== Lipids of dog duodenum tissue, negative-ion lipidomics ==

Duodenal wall tissue was taken from dogs euthanized for unrelated reasons. Lipids were measured by reversed-phase (CSH) liquid chromatography with QTOF mass spectrometry in negative ion mode. This mode detects free fatty acids, phosphatidylethanolamines, phosphatidylinositols and ceramides well, while phosphatidylcholines are seen only as adducts.

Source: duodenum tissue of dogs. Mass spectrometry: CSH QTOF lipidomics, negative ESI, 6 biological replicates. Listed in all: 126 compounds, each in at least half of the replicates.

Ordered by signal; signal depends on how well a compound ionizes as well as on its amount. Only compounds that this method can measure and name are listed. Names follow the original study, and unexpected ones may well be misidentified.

{"rank": 1, "compound": "FA 18:0"}
{"rank": 2, "compound": "FA 18:2"}
{"rank": 3, "compound": "FA 20:4"}
{"rank": 4, "compound": "FA 18:1"}
{"rank": 5, "compound": "FA 16:0"}
{"rank": 6, "compound": "Cer 34:1;O2"}
{"rank": 7, "compound": "PE 36:2"}
{"rank": 8, "compound": "LPC 18:0"}
{"rank": 9, "compound": "PE 38:4"}
{"rank": 10, "compound": "Cer 36:1;O2"}
{"rank": 11, "compound": "PC 36:2"}
{"rank": 12, "compound": "PI 38:4"}
{"rank": 13, "compound": "FA 22:4"}
{"rank": 14, "compound": "SM 42:3;O2"}
{"rank": 15, "compound": "PE 36:4"}
{"rank": 16, "compound": "Cer 42:2"}
{"rank": 17, "compound": "PC 38:4"}
{"rank": 18, "compound": "LPC 16:0"}
{"rank": 19, "compound": "PC 34:2"}
{"rank": 20, "compound": "Cer 42:1;O2"}
{"rank": 21, "compound": "SM 34:1;O2"}
{"rank": 22, "compound": "PI 36:2"}
{"rank": 23, "compound": "Cer 38:1"}
{"rank": 24, "compound": "LPC 18:2"}
{"rank": 25, "compound": "PC 36:4"}
{"rank": 26, "compound": "Cer 42:2;O2"}
{"rank": 27, "compound": "Cer 41:1;O2"}
{"rank": 28, "compound": "Cer 40:1;O2"}
{"rank": 29, "compound": "PE 36:3"}
{"rank": 30, "compound": "FA 16:1"}
{"rank": 31, "compound": "PE 34:2"}
{"rank": 32, "compound": "PE P-38:4 or PE O-38:5"}
{"rank": 33, "compound": "PC 38:3"}
{"rank": 34, "compound": "Cer 34:0;O2"}
{"rank": 35, "compound": "LPE 20:4"}
{"rank": 36, "compound": "PC 34:1"}
{"rank": 37, "compound": "PE O-38:3"}
{"rank": 38, "compound": "PC 36:1"}
{"rank": 39, "compound": "Cer 33:1;O2"}
{"rank": 40, "compound": "LPC 18:1"}
{"rank": 41, "compound": "PE 44:3"}
{"rank": 42, "compound": "LPE 16:0"}
{"rank": 43, "compound": "PE 34:1"}
{"rank": 44, "compound": "PI 36:4"}
{"rank": 45, "compound": "LPE 18:2"}
{"rank": 46, "compound": "PI 34:2"}
{"rank": 47, "compound": "Cer 32:1;O2"}
{"rank": 48, "compound": "Cer 34:2;O2"}
{"rank": 49, "compound": "PC 38:5"}
{"rank": 50, "compound": "PE O-36:3"}
{"rank": 51, "compound": "Cer 44:1;O2"}
{"rank": 52, "compound": "Cer 39:1;O2"}
{"rank": 53, "compound": "Cer 43:1;O2"}
{"rank": 54, "compound": "PE P-36:4 or PE O-36:5"}
{"rank": 55, "compound": "SM 36:1;O2"}
{"rank": 56, "compound": "SM 42:2;O2"}
{"rank": 57, "compound": "PC 32:0"}
{"rank": 58, "compound": "PC 36:3"}
{"rank": 59, "compound": "PE O-36:2 or PE P-36:1"}
{"rank": 60, "compound": "PC 40:8"}
{"rank": 61, "compound": "PE O-40:6 or PE P-40:5"}
{"rank": 62, "compound": "PE O-38:6"}
{"rank": 63, "compound": "SM 42:1;O2"}
{"rank": 64, "compound": "SM 36:2;O2"}
{"rank": 65, "compound": "SM 40:1;O2"}
{"rank": 66, "compound": "SM 41:1;O2"}
{"rank": 67, "compound": "PC 35:2"}
{"rank": 68, "compound": "PC 34:0"}
{"rank": 69, "compound": "Cer 40:2;O2"}
{"rank": 70, "compound": "SM 38:1;O2"}
{"rank": 71, "compound": "Cer 42:0;O2"}
{"rank": 72, "compound": "PE 38:2"}
{"rank": 73, "compound": "PC 38:6"}
{"rank": 74, "compound": "PC O-38:5"}
{"rank": 75, "compound": "PC 32:2"}
{"rank": 76, "compound": "PE O-40:7"}
{"rank": 77, "compound": "PE 38:6"}
{"rank": 78, "compound": "GlcCer 40:1;O2"}
{"rank": 79, "compound": "PC 32:1"}
{"rank": 80, "compound": "GlcCer 42:1;O2"}
{"rank": 81, "compound": "GlcCer 41:1;O2"}
{"rank": 82, "compound": "PC P-36:1 or PC O-36:2"}
{"rank": 83, "compound": "GlcCer 38:1;O2"}
{"rank": 84, "compound": "PE O-34:2 or PE P-34:1"}
{"rank": 85, "compound": "PC 40:4"}
{"rank": 86, "compound": "PC O-34:2"}
{"rank": 87, "compound": "PE O-34:2"}
{"rank": 88, "compound": "PC P-34:0 or PC O-34:1"}
{"rank": 89, "compound": "PC P-38:3 or PC O-38:4"}
{"rank": 90, "compound": "SM 32:1;O2"}
{"rank": 91, "compound": "PC 37:2"}
{"rank": 92, "compound": "PC 40:5"}
{"rank": 93, "compound": "PC 36:5"}
{"rank": 94, "compound": "SM 33:1;O2"}
{"rank": 95, "compound": "PC 38:2"}
{"rank": 96, "compound": "PC 37:4"}
{"rank": 97, "compound": "PC P-36:3 or PC O-36:4"}
{"rank": 98, "compound": "PE 40:6"}
{"rank": 99, "compound": "SM 34:2;O2"}
{"rank": 100, "compound": "LPE 22:6"}
{"rank": 101, "compound": "SM 34:0"}
{"rank": 102, "compound": "SM 42:0;O2"}
{"rank": 103, "compound": "PC 35:4"}
{"rank": 104, "compound": "PC 34:3"}
{"rank": 105, "compound": "PC P-36:4 or PC O-36:5"}
{"rank": 106, "compound": "PE O-40:4"}
{"rank": 107, "compound": "LPC 20:3"}
{"rank": 108, "compound": "GlcCer 42:2"}
{"rank": 109, "compound": "PC 40:6"}
{"rank": 110, "compound": "SM 39:1;O2"}
{"rank": 111, "compound": "PC O-32:0"}
{"rank": 112, "compound": "LPC 20:2"}
{"rank": 113, "compound": "PC 35:1"}
{"rank": 114, "compound": "PC P-40:3 or PC O-40:4"}
{"rank": 115, "compound": "PC 33:1"}
{"rank": 116, "compound": "LPC 16:1"}
{"rank": 117, "compound": "LPC 20:1"}
{"rank": 118, "compound": "SM 42:2"}
{"rank": 119, "compound": "PC 40:7"}
{"rank": 120, "compound": "PE O-38:2"}
{"rank": 121, "compound": "SM 38:0;O2"}
{"rank": 122, "compound": "PC P-34:2 or PC O-34:3"}
{"rank": 123, "compound": "SM 43:1;O2"}
{"rank": 124, "compound": "PC 33:2"}
{"rank": 125, "compound": "SM 41:2;O2"}
{"rank": 126, "compound": "PC 34:4"}

Free fatty acids lead the list, with stearic (18:0), linoleic (18:2) and arachidonic (20:4) acids ranked highest. These ionize strongly in negative mode, and some may come from lipid breakdown after death or during handling. Phosphatidylethanolamines (PE 36:2, PE 38:4), LPC 18:0 and PI 38:4, the typical arachidonate-rich inositol lipid, are among the leading phospholipids.